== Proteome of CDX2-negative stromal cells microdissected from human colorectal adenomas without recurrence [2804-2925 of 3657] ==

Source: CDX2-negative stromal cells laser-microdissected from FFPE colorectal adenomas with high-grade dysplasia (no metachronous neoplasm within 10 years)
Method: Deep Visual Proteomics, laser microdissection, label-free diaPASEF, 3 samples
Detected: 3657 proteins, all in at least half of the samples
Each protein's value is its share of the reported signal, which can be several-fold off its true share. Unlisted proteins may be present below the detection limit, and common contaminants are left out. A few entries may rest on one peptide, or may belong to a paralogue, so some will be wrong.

{"rank": 2804, "gene": "ACVRL1", "accession": "P37023", "protein": "Activin receptor type-1-like", "amount (ppm)": 38, "detected in": "2/3"}
{"rank": 2805, "gene": "DUSP3", "accession": "P51452", "protein": "Dual specificity protein phosphatase 3", "amount (ppm)": 38, "detected in": "3/3"}
{"rank": 2806, "gene": "TJAP1", "accession": "Q5JTD0", "protein": "Tight junction-associated protein 1", "amount (ppm)": 38, "detected in": "3/3"}
{"rank": 2807, "gene": "SMARCB1", "accession": "Q12824", "protein": "SWI/SNF-related matrix-associated actin-dependent regulator of chromatin subfamily B member 1", "amount (ppm)": 38, "detected in": "3/3"}
{"rank": 2808, "gene": "TBCD", "accession": "Q9BTW9", "protein": "Tubulin-specific chaperone D", "amount (ppm)": 38, "detected in": "3/3"}
{"rank": 2809, "gene": "CERS2", "accession": "Q96G23", "protein": "Ceramide synthase 2", "amount (ppm)": 38, "detected in": "3/3"}
{"rank": 2810, "gene": "TRMT112", "accession": "Q9UI30", "protein": "Multifunctional methyltransferase subunit TRM112-like protein", "amount (ppm)": 38, "detected in": "3/3"}
{"rank": 2811, "gene": "PPIL4", "accession": "Q8WUA2", "protein": "Peptidyl-prolyl cis-trans isomerase-like 4", "amount (ppm)": 38, "detected in": "3/3"}
{"rank": 2812, "gene": "CSRP2", "accession": "F8VW96", "protein": "Cysteine and glycine-rich protein 2", "amount (ppm)": 37, "detected in": "3/3"}
{"rank": 2813, "gene": "NCKAP1", "accession": "Q9Y2A7", "protein": "Nck-associated protein 1", "amount (ppm)": 37, "detected in": "3/3"}
{"rank": 2814, "gene": "CC2D1B", "accession": "Q5T0F9", "protein": "Coiled-coil and C2 domain-containing protein 1B", "amount (ppm)": 37, "detected in": "2/3"}
{"rank": 2815, "gene": "PTCD3", "accession": "Q96EY7", "protein": "Small ribosomal subunit protein mS39", "amount (ppm)": 37, "detected in": "3/3"}
{"rank": 2816, "gene": "EEA1", "accession": "Q15075", "protein": "Early endosome antigen 1", "amount (ppm)": 37, "detected in": "3/3"}
{"rank": 2817, "gene": "ARMCX3", "accession": "Q9UH62", "protein": "Armadillo repeat-containing X-linked protein 3", "amount (ppm)": 37, "detected in": "3/3"}
{"rank": 2818, "gene": "SBF1", "accession": "O95248", "protein": "Myotubularin-related protein 5", "amount (ppm)": 37, "detected in": "3/3"}
{"rank": 2819, "gene": "HLA-E", "accession": "P13747", "protein": "HLA class I histocompatibility antigen, alpha chain E", "amount (ppm)": 37, "detected in": "3/3"}
{"rank": 2820, "gene": "MGST3", "accession": "O14880", "protein": "Glutathione S-transferase 3, mitochondrial", "amount (ppm)": 37, "detected in": "3/3"}
{"rank": 2821, "gene": "XRCC1", "accession": "F5H8D7", "protein": "X-ray repair cross complementing 1", "amount (ppm)": 37, "detected in": "3/3"}
{"rank": 2822, "gene": "ELN", "accession": "P15502", "protein": "Elastin", "amount (ppm)": 37, "detected in": "3/3"}
{"rank": 2823, "gene": "LIG3", "accession": "P49916", "protein": "DNA ligase 3", "amount (ppm)": 37, "detected in": "3/3"}
{"rank": 2824, "gene": "CES2", "accession": "O00748", "protein": "Cocaine esterase", "amount (ppm)": 37, "detected in": "3/3"}
{"rank": 2825, "gene": "SIN3A", "accession": "Q96ST3", "protein": "Paired amphipathic helix protein Sin3a", "amount (ppm)": 37, "detected in": "3/3"}
{"rank": 2826, "gene": "CD163L1", "accession": "Q9NR16", "protein": "Scavenger receptor cysteine-rich type 1 protein M160", "amount (ppm)": 37, "detected in": "3/3"}
{"rank": 2827, "gene": "PYCR3", "accession": "Q53H96", "protein": "Pyrroline-5-carboxylate reductase 3", "amount (ppm)": 37, "detected in": "3/3"}
{"rank": 2828, "gene": "ORM2", "accession": "P19652", "protein": "Alpha-1-acid glycoprotein 2", "amount (ppm)": 37, "detected in": "3/3"}
{"rank": 2829, "gene": "FLYWCH2", "accession": "Q96CP2", "protein": "FLYWCH family member 2", "amount (ppm)": 37, "detected in": "3/3"}
{"rank": 2830, "gene": "KPNA6", "accession": "O60684", "protein": "Importin subunit alpha-7", "amount (ppm)": 37, "detected in": "3/3"}
{"rank": 2831, "gene": "HDGFL2", "accession": "Q7Z4V5", "protein": "Hepatoma-derived growth factor-related protein 2", "amount (ppm)": 37, "detected in": "3/3"}
{"rank": 2832, "gene": "FNTA", "accession": "P49354", "protein": "Protein farnesyltransferase/geranylgeranyltransferase type-1 subunit alpha", "amount (ppm)": 37, "detected in": "3/3"}
{"rank": 2833, "gene": "FAM114A1", "accession": "Q8IWE2", "protein": "Protein NOXP20", "amount (ppm)": 37, "detected in": "2/3"}
{"rank": 2834, "gene": "TMX2", "accession": "Q9Y320", "protein": "Thioredoxin-related transmembrane protein 2", "amount (ppm)": 37, "detected in": "3/3"}
{"rank": 2835, "gene": "BCAS1", "accession": "O75363", "protein": "Breast carcinoma-amplified sequence 1", "amount (ppm)": 37, "detected in": "3/3"}
{"rank": 2836, "gene": "CTDP1", "accession": "Q9Y5B0", "protein": "RNA polymerase II subunit A C-terminal domain phosphatase", "amount (ppm)": 37, "detected in": "3/3"}
{"rank": 2837, "gene": "ABHD16A", "accession": "O95870", "protein": "Phosphatidylserine lipase ABHD16A", "amount (ppm)": 37, "detected in": "3/3"}
{"rank": 2838, "gene": "CUL2", "accession": "Q13617", "protein": "Cullin-2", "amount (ppm)": 37, "detected in": "3/3"}
{"rank": 2839, "gene": "YTHDF2", "accession": "Q9Y5A9", "protein": "YTH domain-containing family protein 2", "amount (ppm)": 37, "detected in": "3/3"}
{"rank": 2840, "gene": "SORBS3", "accession": "O60504", "protein": "Vinexin", "amount (ppm)": 37, "detected in": "2/3"}
{"rank": 2841, "gene": "MYO7B", "accession": "Q6PIF6", "protein": "Unconventional myosin-VIIb", "amount (ppm)": 37, "detected in": "2/3"}
{"rank": 2842, "gene": "COQ7", "accession": "Q99807", "protein": "NADPH-dependent 3-demethoxyubiquinone 3-hydroxylase, mitochondrial", "amount (ppm)": 37, "detected in": "3/3"}
{"rank": 2843, "gene": "HAGH", "accession": "Q16775", "protein": "Hydroxyacylglutathione hydrolase, mitochondrial", "amount (ppm)": 37, "detected in": "3/3"}
{"rank": 2844, "gene": "TMED1", "accession": "Q13445", "protein": "Transmembrane emp24 domain-containing protein 1", "amount (ppm)": 37, "detected in": "2/3"}
{"rank": 2845, "gene": "ARG1", "accession": "P05089", "protein": "Arginase-1", "amount (ppm)": 37, "detected in": "2/3"}
{"rank": 2846, "gene": "ZNF512", "accession": "Q96ME7", "protein": "Zinc finger protein 512", "amount (ppm)": 37, "detected in": "3/3"}
{"rank": 2847, "gene": "PFDN6", "accession": "O15212", "protein": "Prefoldin subunit 6", "amount (ppm)": 37, "detected in": "3/3"}
{"rank": 2848, "gene": "ANK1", "accession": "P16157", "protein": "Ankyrin-1", "amount (ppm)": 37, "detected in": "3/3"}
{"rank": 2849, "gene": "MRPL49", "accession": "Q13405", "protein": "Large ribosomal subunit protein mL49", "amount (ppm)": 37, "detected in": "3/3"}
{"rank": 2850, "gene": "DNAJA2", "accession": "O60884", "protein": "DnaJ homolog subfamily A member 2", "amount (ppm)": 37, "detected in": "3/3"}
{"rank": 2851, "gene": "CTBP2", "accession": "P56545", "protein": "C-terminal-binding protein 2", "amount (ppm)": 37, "detected in": "3/3"}
{"rank": 2852, "gene": "SNW1", "accession": "Q13573", "protein": "SNW domain-containing protein 1", "amount (ppm)": 37, "detected in": "3/3"}
{"rank": 2853, "gene": "DDX25", "accession": "Q9UHL0", "protein": "ATP-dependent RNA helicase DDX25", "amount (ppm)": 37, "detected in": "3/3"}
{"rank": 2854, "gene": "APOD", "accession": "P05090", "protein": "Apolipoprotein D", "amount (ppm)": 37, "detected in": "3/3"}
{"rank": 2855, "gene": "NUP85", "accession": "Q9BW27", "protein": "Nuclear pore complex protein Nup85", "amount (ppm)": 37, "detected in": "3/3"}
{"rank": 2856, "gene": "AKAP12", "accession": "Q02952", "protein": "A-kinase anchor protein 12", "amount (ppm)": 36, "detected in": "3/3"}
{"rank": 2857, "gene": "NPM3", "accession": "O75607", "protein": "Nucleoplasmin-3", "amount (ppm)": 36, "detected in": "3/3"}
{"rank": 2858, "gene": "RAE1", "accession": "E9PQ57", "protein": "Rae1 protein homolog", "amount (ppm)": 36, "detected in": "3/3"}
{"rank": 2859, "gene": "ZC3H11A", "accession": "O75152", "protein": "Zinc finger CCCH domain-containing protein 11A", "amount (ppm)": 36, "detected in": "3/3"}
{"rank": 2860, "gene": "APAF1", "accession": "O14727", "protein": "Apoptotic protease-activating factor 1", "amount (ppm)": 36, "detected in": "3/3"}
{"rank": 2861, "gene": "CNOT3", "accession": "O75175", "protein": "CCR4-NOT transcription complex subunit 3", "amount (ppm)": 36, "detected in": "2/3"}
{"rank": 2862, "gene": "MYEF2", "accession": "Q9P2K5", "protein": "Myelin expression factor 2", "amount (ppm)": 36, "detected in": "2/3"}
{"rank": 2863, "gene": "SMNDC1", "accession": "O75940", "protein": "Survival of motor neuron-related-splicing factor 30", "amount (ppm)": 36, "detected in": "3/3"}
{"rank": 2864, "gene": "LUC7L3", "accession": "O95232", "protein": "Luc7-like protein 3", "amount (ppm)": 36, "detected in": "3/3"}
{"rank": 2865, "gene": "MYBBP1A", "accession": "Q9BQG0", "protein": "Myb-binding protein 1A", "amount (ppm)": 36, "detected in": "3/3"}
{"rank": 2866, "gene": "DHRS7B", "accession": "Q6IAN0", "protein": "Dehydrogenase/reductase SDR family member 7B", "amount (ppm)": 36, "detected in": "3/3"}
{"rank": 2867, "gene": "PPFIBP2", "accession": "Q8ND30", "protein": "Liprin-beta-2", "amount (ppm)": 36, "detected in": "3/3"}
{"rank": 2868, "gene": "RPL37A", "accession": "P61513", "protein": "Large ribosomal subunit protein eL43", "amount (ppm)": 36, "detected in": "3/3"}
{"rank": 2869, "gene": "ACAD10", "accession": "Q6JQN1", "protein": "Acyl-CoA dehydrogenase family member 10", "amount (ppm)": 36, "detected in": "3/3"}
{"rank": 2870, "gene": "EHBP1L1", "accession": "Q8N3D4", "protein": "EH domain-binding protein 1-like protein 1", "amount (ppm)": 36, "detected in": "3/3"}
{"rank": 2871, "gene": "GBP2", "accession": "P32456", "protein": "Guanylate-binding protein 2", "amount (ppm)": 36, "detected in": "3/3"}
{"rank": 2872, "gene": "PITPNB", "accession": "P48739", "protein": "Phosphatidylinositol transfer protein beta isoform", "amount (ppm)": 36, "detected in": "3/3"}
{"rank": 2873, "gene": "NDUFB3", "accession": "O43676", "protein": "NADH dehydrogenase [ubiquinone] 1 beta subcomplex subunit 3", "amount (ppm)": 36, "detected in": "3/3"}
{"rank": 2874, "gene": "UTP18", "accession": "Q9Y5J1", "protein": "U3 small nucleolar RNA-associated protein 18 homolog", "amount (ppm)": 36, "detected in": "3/3"}
{"rank": 2875, "gene": "SEC24B", "accession": "O95487", "protein": "Protein transport protein Sec24B", "amount (ppm)": 36, "detected in": "3/3"}
{"rank": 2876, "gene": "CGGBP1", "accession": "Q9UFW8", "protein": "CGG triplet repeat-binding protein 1", "amount (ppm)": 36, "detected in": "3/3"}
{"rank": 2877, "gene": "APBB1IP", "accession": "Q7Z5R6", "protein": "Amyloid beta A4 precursor protein-binding family B member 1-interacting protein", "amount (ppm)": 36, "detected in": "3/3"}
{"rank": 2878, "gene": "ACSL3", "accession": "O95573", "protein": "Fatty acid CoA ligase Acsl3", "amount (ppm)": 36, "detected in": "3/3"}
{"rank": 2879, "gene": "SYNPO2", "accession": "Q9UMS6", "protein": "Synaptopodin-2", "amount (ppm)": 36, "detected in": "3/3"}
{"rank": 2880, "gene": "PYCR1", "accession": "P32322", "protein": "Pyrroline-5-carboxylate reductase 1, mitochondrial", "amount (ppm)": 36, "detected in": "3/3"}
{"rank": 2881, "gene": "WDR91", "accession": "A4D1P6", "protein": "WD repeat-containing protein 91", "amount (ppm)": 36, "detected in": "3/3"}
{"rank": 2882, "gene": "LARP4B", "accession": "Q92615", "protein": "La-related protein 4B", "amount (ppm)": 36, "detected in": "3/3"}
{"rank": 2883, "gene": "FNBP1", "accession": "Q96RU3", "protein": "Formin-binding protein 1", "amount (ppm)": 36, "detected in": "3/3"}
{"rank": 2884, "gene": "SMCHD1", "accession": "A6NHR9", "protein": "Structural maintenance of chromosomes flexible hinge domain-containing protein 1", "amount (ppm)": 36, "detected in": "3/3"}
{"rank": 2885, "gene": "MCM2", "accession": "P49736", "protein": "DNA replication licensing factor MCM2", "amount (ppm)": 36, "detected in": "3/3"}
{"rank": 2886, "gene": "SHTN1", "accession": "A0MZ66", "protein": "Shootin-1", "amount (ppm)": 36, "detected in": "3/3"}
{"rank": 2887, "gene": "PRKD2", "accession": "Q9BZL6", "protein": "Serine/threonine-protein kinase D2", "amount (ppm)": 36, "detected in": "3/3"}
{"rank": 2888, "gene": "PANK4", "accession": "Q9NVE7", "protein": "4'-phosphopantetheine phosphatase", "amount (ppm)": 36, "detected in": "3/3"}
{"rank": 2889, "gene": "PPP1R11", "accession": "O60927", "protein": "E3 ubiquitin-protein ligase PPP1R11", "amount (ppm)": 36, "detected in": "3/3"}
{"rank": 2890, "gene": "AMPD3", "accession": "Q01432", "protein": "AMP deaminase 3", "amount (ppm)": 35, "detected in": "3/3"}
{"rank": 2891, "gene": "HECTD3", "accession": "Q5T447", "protein": "E3 ubiquitin-protein ligase HECTD3", "amount (ppm)": 35, "detected in": "3/3"}
{"rank": 2892, "gene": "PURA", "accession": "Q00577", "protein": "Transcriptional activator protein Pur-alpha", "amount (ppm)": 35, "detected in": "3/3"}
{"rank": 2893, "gene": "DTD1", "accession": "Q8TEA8", "protein": "D-aminoacyl-tRNA deacylase 1", "amount (ppm)": 35, "detected in": "3/3"}
{"rank": 2894, "gene": "PFN2", "accession": "G5E9Q6", "protein": "Profilin", "amount (ppm)": 35, "detected in": "3/3"}
{"rank": 2895, "gene": "PPM1B", "accession": "O75688", "protein": "Protein phosphatase 1B", "amount (ppm)": 35, "detected in": "3/3"}
{"rank": 2896, "gene": "UAP1L1", "accession": "Q3KQV9", "protein": "UDP-N-acetylhexosamine pyrophosphorylase-like protein 1", "amount (ppm)": 35, "detected in": "3/3"}
{"rank": 2897, "gene": "NAA10", "accession": "P41227", "protein": "N-alpha-acetyltransferase 10", "amount (ppm)": 35, "detected in": "3/3"}
{"rank": 2898, "gene": "VDAC3", "accession": "Q9Y277", "protein": "Non-selective voltage-gated ion channel VDAC3", "amount (ppm)": 35, "detected in": "3/3"}
{"rank": 2899, "gene": "SYNJ2BP-COX16", "accession": "A0A087WUM0", "protein": "", "amount (ppm)": 35, "detected in": "2/3"}
{"rank": 2900, "gene": "LCK", "accession": "P06239", "protein": "Tyrosine-protein kinase Lck", "amount (ppm)": 35, "detected in": "3/3"}
{"rank": 2901, "gene": "NHSL3", "accession": "Q9P206", "protein": "NHS-like protein 3", "amount (ppm)": 35, "detected in": "3/3"}
{"rank": 2902, "gene": "SF3B6", "accession": "Q9Y3B4", "protein": "Splicing factor 3B subunit 6", "amount (ppm)": 35, "detected in": "3/3"}
{"rank": 2903, "gene": "OTUD6B", "accession": "Q8N6M0", "protein": "Deubiquitinase OTUD6B", "amount (ppm)": 35, "detected in": "3/3"}
{"rank": 2904, "gene": "NDUFA5", "accession": "Q16718", "protein": "NADH dehydrogenase [ubiquinone] 1 alpha subcomplex subunit 5", "amount (ppm)": 35, "detected in": "3/3"}
{"rank": 2905, "gene": "LPXN", "accession": "O60711", "protein": "Leupaxin", "amount (ppm)": 35, "detected in": "3/3"}
{"rank": 2906, "gene": "EPS8L3", "accession": "Q8TE67", "protein": "Epidermal growth factor receptor kinase substrate 8-like protein 3", "amount (ppm)": 35, "detected in": "3/3"}
{"rank": 2907, "gene": "METAP1", "accession": "P53582", "protein": "Methionine aminopeptidase 1", "amount (ppm)": 35, "detected in": "3/3"}
{"rank": 2908, "gene": "MOB3A", "accession": "Q96BX8", "protein": "MOB kinase activator 3A", "amount (ppm)": 35, "detected in": "3/3"}
{"rank": 2909, "gene": "ABCC1", "accession": "P33527", "protein": "Multidrug resistance-associated protein 1", "amount (ppm)": 35, "detected in": "3/3"}
{"rank": 2910, "gene": "RBPMS", "accession": "Q93062", "protein": "RNA-binding protein with multiple splicing", "amount (ppm)": 35, "detected in": "3/3"}
{"rank": 2911, "gene": "BIN2", "accession": "A0A087X188", "protein": "", "amount (ppm)": 35, "detected in": "3/3"}
{"rank": 2912, "gene": "TRIM22", "accession": "Q8IYM9", "protein": "E3 ubiquitin-protein ligase TRIM22", "amount (ppm)": 35, "detected in": "3/3"}
{"rank": 2913, "gene": "TBL1XR1", "accession": "Q9BZK7", "protein": "F-box-like/WD repeat-containing protein TBL1XR1", "amount (ppm)": 35, "detected in": "3/3"}
{"rank": 2914, "gene": "GRSF1", "accession": "Q12849", "protein": "G-rich sequence factor 1", "amount (ppm)": 35, "detected in": "3/3"}
{"rank": 2915, "gene": "ARMC10", "accession": "Q8N2F6", "protein": "Armadillo repeat-containing protein 10", "amount (ppm)": 35, "detected in": "3/3"}
{"rank": 2916, "gene": "EIF5A", "accession": "P63241", "protein": "Eukaryotic translation initiation factor 5A-1", "amount (ppm)": 35, "detected in": "3/3"}
{"rank": 2917, "gene": "USP15", "accession": "Q9Y4E8", "protein": "Ubiquitin carboxyl-terminal hydrolase 15", "amount (ppm)": 35, "detected in": "3/3"}
{"rank": 2918, "gene": "SMARCA2", "accession": "P51531", "protein": "SWI/SNF-related matrix-associated actin-dependent regulator of chromatin subfamily A member 2", "amount (ppm)": 35, "detected in": "3/3"}
{"rank": 2919, "gene": "NEDD4L", "accession": "Q96PU5", "protein": "E3 ubiquitin-protein ligase NEDD4-like", "amount (ppm)": 35, "detected in": "3/3"}
{"rank": 2920, "gene": "MAPKAPK2", "accession": "P49137", "protein": "MAP kinase-activated protein kinase 2", "amount (ppm)": 35, "detected in": "3/3"}
{"rank": 2921, "gene": "RPA3", "accession": "P35244", "protein": "Replication protein A 14 kDa subunit", "amount (ppm)": 34, "detected in": "3/3"}
{"rank": 2922, "gene": "UBQLN2", "accession": "Q9UHD9", "protein": "Ubiquilin-2", "amount (ppm)": 34, "detected in": "3/3"}
{"rank": 2923, "gene": "ALG2", "accession": "Q9H553", "protein": "Alpha-1,3/1,6-mannosyltransferase ALG2", "amount (ppm)": 34, "detected in": "3/3"}
{"rank": 2924, "gene": "TIMM22", "accession": "Q9Y584", "protein": "Mitochondrial import inner membrane translocase subunit Tim22", "amount (ppm)": 34, "detected in": "3/3"}
{"rank": 2925, "gene": "SGTA", "accession": "O43765", "protein": "Small glutamine-rich tetratricopeptide repeat-containing protein alpha", "amount (ppm)": 34, "detected in": "2/3"}